# Actin related protein 1A (ACTR1A), Felis catus

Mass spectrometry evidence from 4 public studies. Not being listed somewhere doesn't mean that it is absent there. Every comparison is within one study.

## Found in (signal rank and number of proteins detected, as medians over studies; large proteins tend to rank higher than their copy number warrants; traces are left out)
- connective tissue | rank 200 of 1800 (1 study)
- brain | rank 180 of 1300 (1 study)
- skeletal muscle | rank 290 of 2100 (1 study)
- renal cortex | rank 970 of 2600 (1 study)
- oocytes | rank 1100 of 3200 (1 study)
- renal medulla | rank 1100 of 2400 (1 study)